== Plasma proteome of healthy normal-weight young men on a normal balanced diet ==

EDTA plasma was collected after an overnight fast from healthy, normal-weight young men living in a clinical research facility and eating a balanced diet (50% carbohydrate, 30% fat, 20% protein). These samples form the baseline of a study that then imposed two days of severe caloric restriction followed by ad libitum refeeding. Undepleted plasma was digested and measured by data-independent acquisition mass spectrometry, a method that mainly captures the abundant, functionally active fraction of the plasma proteome.

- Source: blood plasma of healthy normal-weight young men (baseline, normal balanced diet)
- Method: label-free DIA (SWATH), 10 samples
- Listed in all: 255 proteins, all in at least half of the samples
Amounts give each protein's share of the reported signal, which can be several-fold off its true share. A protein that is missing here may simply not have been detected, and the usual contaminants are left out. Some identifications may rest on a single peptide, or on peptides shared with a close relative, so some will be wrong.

rank,gene name,name,share (ppm),seen in
1,ALB,Albumin,260000,10/10
2,IGHG1/IGHG2/IGHG3/…,Immunoglobulin heavy constant gamma 1,83000,10/10
3,IGKC,Immunoglobulin kappa constant,68000,10/10
4,APOA1,Apolipoprotein A-I,60000,10/10
5,TF,Serotransferrin,38000,10/10
6,IGHA1/IGHA2,Immunoglobulin heavy constant alpha 1,27000,10/10
7,IGLC7/IGLL5,Immunoglobulin lambda constant 7,25000,10/10
8,IGHG2/IGHG3/IGHG4,Immunoglobulin heavy constant gamma 2,24000,10/10
9,FGB,Fibrinogen beta chain,24000,10/10
10,ORM1/ORM2,Alpha-1-acid glycoprotein 1,20000,10/10
11,SERPINA1,Alpha-1-antitrypsin,20000,10/10
12,HP/HPR,Haptoglobin,19000,10/10
13,FGA,Fibrinogen alpha chain,18000,10/10
14,FGG,Fibrinogen gamma chain,15000,10/10
15,IGHM,Immunoglobulin heavy constant mu,14000,10/10
16,IGLL5,Immunoglobulin lambda-like polypeptide 5,14000,10/10
17,A2M,Alpha-2-macroglobulin,13000,10/10
18,HPX,Hemopexin,13000,10/10
19,APOA2,Apolipoprotein A-II,11000,10/10
20,APOL1,Apolipoprotein L1,11000,10/10
21,PROS1,Vitamin K-dependent protein S,11000,10/10
22,C3,Complement C3,11000,10/10
23,IGHG3,Immunoglobulin heavy constant gamma 3,8500,10/10
24,IGHG4,Immunoglobulin heavy constant gamma 4,6900,10/10
25,IGKV3-20,Immunoglobulin kappa variable 3-20,5900,10/10
26,IGKV4-1,Immunoglobulin kappa variable 4-1,5800,10/10
27,AHSG,Alpha-2-HS-glycoprotein,5400,10/10
28,ORM2,Alpha-1-acid glycoprotein 2,5400,10/10
29,IGLC2/IGLC3,Immunoglobulin lambda constant 2,4900,10/10
30,SERPINA3,Alpha-1-antichymotrypsin,4800,10/10
31,GC,Vitamin D-binding protein,4100,10/10
32,KNG1,Kininogen-1,3600,10/10
33,VTN,Vitronectin,3500,10/10
34,ITIH2,Inter-alpha-trypsin inhibitor heavy chain H2,3500,10/10
35,SERPINC1,Antithrombin-III,3400,10/10
36,A1BG,Alpha-1B-glycoprotein,3300,10/10
37,CP,Ceruloplasmin,3300,10/10
38,IGHA2,Immunoglobulin heavy constant alpha 2,3200,10/10
39,AMBP,Protein AMBP,3200,10/10
40,APOC3,Apolipoprotein C-III,3100,10/10
41,IGHV3-23,Immunoglobulin heavy variable 3-23,3100,10/10
42,C4A/C4B,Complement C4-A,3100,10/10
43,FN1,Fibronectin,2900,10/10
44,APOH,Beta-2-glycoprotein 1,2800,10/10
45,PLG,Plasminogen,2700,10/10
46,C4BPA,C4b-binding protein alpha chain,2600,10/10
47,APOA4,Apolipoprotein A-IV,2600,10/10
48,CLU,Clusterin,2500,10/10
49,HPR,Haptoglobin-related protein,2400,10/10
50,SERPING1,Plasma protease C1 inhibitor,2400,10/10
51,ITIH4,Inter-alpha-trypsin inhibitor heavy chain H4,2400,10/10
52,CFH,Complement factor H,2300,10/10
53,APOB,Apolipoprotein B-100,2000,10/10
54,IGHV3-11/IGHV3-13/IGHV3-21/…,Immunoglobulin heavy variable 3-11,1900,10/10
55,ITIH1,Inter-alpha-trypsin inhibitor heavy chain H1,1800,10/10
56,C1QC,Complement C1q subcomponent subunit C,1800,10/10
57,CFB,Complement factor B,1600,10/10
58,JCHAIN,Immunoglobulin J chain,1500,10/10
59,IGHV4-34/IGHV4-38-2,Immunoglobulin heavy variable 4-34,1500,10/10
60,HRG,Histidine-rich glycoprotein,1500,10/10
61,IGKV1-5,Immunoglobulin kappa variable 1-5,1500,10/10
62,F2,Prothrombin,1500,10/10
63,APOC2,Apolipoprotein C-II,1400,10/10
64,PON1,Serum paraoxonase/arylesterase 1,1400,10/10
65,IGKV2-30,Immunoglobulin kappa variable 2-30,1400,10/10
66,HBB,Hemoglobin subunit beta,1400,10/10
67,SERPIND1,Heparin cofactor 2,1400,10/10
68,IGKV3-11,Immunoglobulin kappa variable 3-11,1200,10/10
69,IGHV3-7,Immunoglobulin heavy variable 3-7,1100,10/10
70,HBA1,Hemoglobin subunit alpha,1100,10/10
71,APOM,Apolipoprotein M,1100,10/10
72,APOD,Apolipoprotein D,1100,10/10
73,SERPINF2,Alpha-2-antiplasmin,1000,10/10
74,CD5L,CD5 antigen-like,980,10/10
75,WDR81,WD repeat-containing protein 81,950,10/10
76,APOE,Apolipoprotein E,950,10/10
77,IGLV7-43/IGLV7-46,Immunoglobulin lambda variable 7-43,940,10/10
78,GSN,Gelsolin,930,10/10
79,TTR,Transthyretin,910,10/10
80,C1QB,Complement C1q subcomponent subunit B,890,10/10
81,APOC1,Apolipoprotein C-I,890,10/10
82,IGLV3-21/IGLV3-9,Immunoglobulin lambda variable 3-21,880,10/10
83,IGHV6-1,Immunoglobulin heavy variable 6-1,850,10/10
84,IGHV3-72,Immunoglobulin heavy variable 3-72,840,10/10
85,IGHV3-30/IGHV3-30-5,Immunoglobulin heavy variable 3-30,830,10/10
86,F12,Coagulation factor XII,820,10/10
87,CFI,Complement factor I,810,10/10
88,IGKV1-27,Immunoglobulin kappa variable 1-27,810,10/10
89,IGHV3-49,Immunoglobulin heavy variable 3-49,800,10/10
90,IGKV1-12/IGKV1-39/IGKV1D-12/…,Immunoglobulin kappa variable 1-12,780,10/10
91,IGKV1-33/IGKV1D-33,Immunoglobulin kappa variable 1-33,780,10/10
92,LPA,Apolipoprotein(a),770,10/10
93,IGHV2-70D,Immunoglobulin heavy variable 2-70D,750,10/10
94,C1QA,Complement C1q subcomponent subunit A,740,10/10
95,SAA4,Serum amyloid A-4 protein,730,10/10
96,IGLV3-10/IGLV3-25,Immunoglobulin lambda variable 3-10,710,10/10
97,AFM,Afamin,690,10/10
98,LRG1,Leucine-rich alpha-2-glycoprotein,690,10/10
99,IGLV8-61,Immunoglobulin lambda variable 8-61,670,9/10
100,C5,Complement C5,650,10/10
101,IGLV2-14,Immunoglobulin lambda variable 2-14,640,7/10
102,AGT,Angiotensinogen,620,10/10
103,RBP4,Retinol-binding protein 4,610,10/10
104,C1S,Complement C1s subcomponent,600,10/10
105,IGKV1-16,Immunoglobulin kappa variable 1-16,600,10/10
106,C9,Complement component C9,600,10/10
107,C8B,Complement component C8 beta chain,580,10/10
108,IGLV1-44,Immunoglobulin lambda variable 1-44,550,10/10
109,LCAT,Phosphatidylcholine-sterol acyltransferase,540,10/10
110,AZGP1,Zinc-alpha-2-glycoprotein,530,10/10
111,IGHV5-51,Immunoglobulin heavy variable 5-51,520,10/10
112,C4B,Complement C4-B,520,10/10
113,LUM,Lumican,510,10/10
114,C1R,Complement C1r subcomponent,510,10/10
115,KLKB1,Plasma kallikrein,510,10/10
116,SERPINA6,Corticosteroid-binding globulin,510,10/10
117,IGLL1,Immunoglobulin lambda-like polypeptide 1,490,9/10
118,IGHV3-64D,Immunoglobulin heavy variable 3-64D,490,10/10
119,GPLD1,Phosphatidylinositol-glycan-specific phospholipase D,490,10/10
120,IGLV3-25/IGLV3-27,Immunoglobulin lambda variable 3-25,470,10/10
121,PGLYRP2,N-acetylmuramoyl-L-alanine amidase,470,10/10
122,IGLV3-19,Immunoglobulin lambda variable 3-19,460,10/10
123,IGKV2-28/IGKV2D-28,Immunoglobulin kappa variable 2-28,450,9/10
124,IGKV3-15,Immunoglobulin kappa variable 3-15,440,10/10
125,FCN3,Ficolin-3,440,10/10
126,IGKV3D-20,Immunoglobulin kappa variable 3D-20,440,9/10
127,C4BPB,C4b-binding protein beta chain,430,10/10
128,APCS,Serum amyloid P-component,410,10/10
129,C8A,Complement component C8 alpha chain,410,10/10
130,C7,Complement component C7,410,10/10
131,IGHV4-28,Immunoglobulin heavy variable 4-28,400,10/10
132,SERPINF1,Pigment epithelium-derived factor,400,10/10
133,PON3,Serum paraoxonase/lactonase 3,400,10/10
134,IGFALS,Insulin-like growth factor-binding protein complex acid labile subunit,390,10/10
135,IGLV1-51,Immunoglobulin lambda variable 1-51,390,10/10
136,IGLV2-11,Immunoglobulin lambda variable 2-11,370,7/10
137,IGHV3-9,Immunoglobulin heavy variable 3-9,340,9/10
138,IGKV2-24,Immunoglobulin kappa variable 2-24,330,10/10
139,IGLV1-40,Immunoglobulin lambda variable 1-40,330,10/10
140,CPN2,Carboxypeptidase N subunit 2,320,10/10
141,IGHV2-26,Immunoglobulin heavy variable 2-26,310,10/10
142,C8G,Complement component C8 gamma chain,310,10/10
143,SERPINA4,Kallistatin,300,10/10
144,VWF,von Willebrand factor,300,10/10
145,GPX3,Glutathione peroxidase 3,290,10/10
146,ITIH3,Inter-alpha-trypsin inhibitor heavy chain H3,280,10/10
147,ACTB,"Actin, cytoplasmic 1",280,10/10
148,SELENOP,Selenoprotein P,280,10/10
149,C2,Complement C2,270,10/10
150,ECM1,Extracellular matrix protein 1,270,10/10
151,SERPINA7,Thyroxine-binding globulin,260,10/10
152,HABP2,Factor VII-activating protease,260,10/10
153,C6,Complement component C6,250,10/10
154,FBLN1,Fibulin-1,250,10/10
155,CFHR1/CFHR2,Complement factor H-related protein 1,250,10/10
156,BTD,Biotinidase,250,10/10
157,CLEC3B,Tetranectin,240,10/10
158,IGHV3-15,Immunoglobulin heavy variable 3-15,240,10/10
159,IGHD,Immunoglobulin heavy constant delta,240,6/10
160,IGHV1-18,Immunoglobulin heavy variable 1-18,220,10/10
161,CFD,Complement factor D,220,10/10
162,IGKV1-17,Immunoglobulin kappa variable 1-17,210,10/10
163,FETUB,Fetuin-B,210,10/10
164,APOF,Apolipoprotein F,200,10/10
165,F10,Coagulation factor X,200,10/10
166,IGKV1D-16,Immunoglobulin kappa variable 1D-16,200,9/10
167,IGLV2-18,Immunoglobulin lambda variable 2-18,200,10/10
168,F13B,Coagulation factor XIII B chain,200,10/10
169,F13A1,Coagulation factor XIII A chain,190,10/10
170,ATRN,Attractin,190,10/10
171,IGHV1-46,Immunoglobulin heavy variable 1-46,180,10/10
172,IGFBP3,Insulin-like growth factor-binding protein 3,180,10/10
173,IGLV9-49,Immunoglobulin lambda variable 9-49,170,9/10
174,CPN1,Carboxypeptidase N catalytic chain,170,10/10
175,CFHR2,Complement factor H-related protein 2,170,10/10
176,IGHV1-3,Immunoglobulin heavy variable 1-3,170,9/10
177,C1RL,Complement C1r subcomponent-like protein,160,9/10
178,CPB2,Carboxypeptidase B2,160,10/10
179,CFP,Properdin,160,10/10
180,IGHV1-2,Immunoglobulin heavy variable 1-2,160,9/10
181,ZGRF1,5'-3' DNA helicase ZGRF1,160,5/10
182,SHBG,Sex hormone-binding globulin,160,10/10
183,IGHV1-69/IGHV1-69D,Immunoglobulin heavy variable 1-69,150,9/10
184,IGHV1-24,Immunoglobulin heavy variable 1-24,150,9/10
185,CNDP1,Beta-Ala-His dipeptidase,140,10/10
186,TGFBI,Transforming growth factor-beta-induced protein ig-h3,140,10/10
187,THBS1,Thrombospondin-1,140,10/10
188,IGHV3-13,Immunoglobulin heavy variable 3-13,140,9/10
189,IGKV2-40/IGKV2D-40,Immunoglobulin kappa variable 2-40,130,10/10
190,PIGR,Polymeric immunoglobulin receptor,130,8/10
191,F9,Coagulation factor IX,130,10/10
192,IGF2,Insulin-like growth factor 2,120,9/10
193,ERN1,Serine/threonine-protein kinase/endoribonuclease IRE1,120,8/10
194,CST3,Cystatin-C,120,10/10
195,FLNA,Filamin-A,120,9/10
196,BCHE,Cholinesterase,120,10/10
197,SELL,L-selectin,120,10/10
198,IGLV3-1/IGLV3-10,Immunoglobulin lambda variable 3-1,120,8/10
199,IGHV3-74,Immunoglobulin heavy variable 3-74,120,10/10
200,IGHV3-43,Immunoglobulin heavy variable 3-43,110,9/10
201,IGLV4-69,Immunoglobulin lambda variable 4-69,110,9/10
202,HBD,Hemoglobin subunit delta,110,10/10
203,SERPINA5,Plasma serine protease inhibitor,110,10/10
204,MST1,Hepatocyte growth factor-like protein,110,10/10
205,LBP,Lipopolysaccharide-binding protein,110,10/10
206,SERPINA10,Protein Z-dependent protease inhibitor,100,10/10
207,LGALS3BP,Galectin-3-binding protein,98,10/10
208,ACTA1,"Actin, alpha skeletal muscle",91,9/10
209,PPBP,Platelet basic protein,90,10/10
210,B2M,Beta-2-microglobulin,84,10/10
211,IGHV3-64,Immunoglobulin heavy variable 3-64,83,7/10
212,F5,Coagulation factor V,83,10/10
213,IGKV6-21,Immunoglobulin kappa variable 6-21,83,8/10
214,QSOX1,Sulfhydryl oxidase 1,79,10/10
215,IGLV5-45,Immunoglobulin lambda variable 5-45,76,9/10
216,CFL1,Cofilin-1,76,8/10
217,SAA1,Serum amyloid A-1 protein,76,8/10
218,PF4,Platelet factor 4,73,10/10
219,IGLV6-57,Immunoglobulin lambda variable 6-57,73,8/10
220,TLN1,Talin-1,71,10/10
221,FCN2,Ficolin-2,71,10/10
222,IGKV6D-21,Immunoglobulin kappa variable 6D-21,70,9/10
223,IGKV2-29/IGKV2D-29,Immunoglobulin kappa variable 2-29,66,9/10
224,CETP,Cholesteryl ester transfer protein,64,10/10
225,MASP1,Mannan-binding lectin serine protease 1,62,10/10
226,PLTP,Phospholipid transfer protein,62,9/10
227,IGHV4-4,Immunoglobulin heavy variable 4-4,61,7/10
228,IGLV3-27,Immunoglobulin lambda variable 3-27,61,7/10
229,PROC,Vitamin K-dependent protein C,56,10/10
230,IGLV3-9,Immunoglobulin lambda variable 3-9,54,9/10
231,PROZ,Vitamin K-dependent protein Z,50,9/10
232,CD14,Monocyte differentiation antigen CD14,50,10/10
233,PRG4,Proteoglycan 4,50,10/10
234,TUBA4A,Tubulin alpha-4A chain,47,8/10
235,F11,Coagulation factor XI,44,10/10
236,HGFAC,Hepatocyte growth factor activator serine protease,42,8/10
237,PCYOX1,Prenylcysteine oxidase 1,39,10/10
238,VCL,Vinculin,35,9/10
239,PFN1,Profilin-1,35,10/10
240,TMSB4X,Thymosin beta-4,34,6/10
241,CD44,CD44 antigen,34,10/10
242,SPP2,Secreted phosphoprotein 24,31,10/10
243,MYH9,Myosin-9,28,9/10
244,FCGBP,IgGFc-binding protein,27,6/10
245,ITGA2B,Integrin alpha-IIb,27,8/10
246,YWHAZ,14-3-3 protein zeta/delta,26,6/10
247,PI16,Peptidase inhibitor 16,25,6/10
248,PRDX2,Peroxiredoxin-2,23,8/10
249,APOC4,Apolipoprotein C-IV,23,7/10
250,ADIPOQ,Adiponectin,23,7/10
251,ACTN1,Alpha-actinin-1,23,8/10
252,TFRC,Transferrin receptor protein 1,21,6/10
253,RAP1B,Ras-related protein Rap-1b,19,6/10
254,TPM4,Tropomyosin alpha-4 chain,19,5/10
255,VASN,Vasorin,12,5/10

Albumin leads the list, followed by immunoglobulin constant regions, apolipoprotein A-I, transferrin, fibrinogen chains and acute-phase proteins such as alpha-1-acid glycoprotein, alpha-1-antitrypsin and haptoglobin, the expected order for plasma that was not depleted. Many apolipoproteins, complement factors and serine protease inhibitors follow, reflecting plasma's roles in lipid transport, coagulation and innate immunity.